## Mus musculus Nucleoporin-like 2 (Nupl2)

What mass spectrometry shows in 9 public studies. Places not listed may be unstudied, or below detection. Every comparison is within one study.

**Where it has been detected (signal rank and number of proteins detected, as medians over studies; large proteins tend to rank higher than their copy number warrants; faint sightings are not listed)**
- NIH-3T3 cells — #2600 of 6800 (1 study)
- anterior presomitic mesoderm — #3500 of 7500 (1 study)
- somites — #3500 of 7500 (1 study)
- posterior presomitic mesoderm — #3700 of 7400 (1 study)
- ML-1 cells — #3900 of 7000 (1 study)
- CD4+ T cells — #4800 of 7500 (2 studies)
- pancreatic cancer cells — #4800 of 7100 (1 study)
- B cells — #5100 of 7500 (1 study)
- lung — #6200 of 9700 (1 study)

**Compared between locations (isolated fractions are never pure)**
- lung vs liver, ZT7 [Mus musculus nuclear extract]: 2.4x lower (n=3)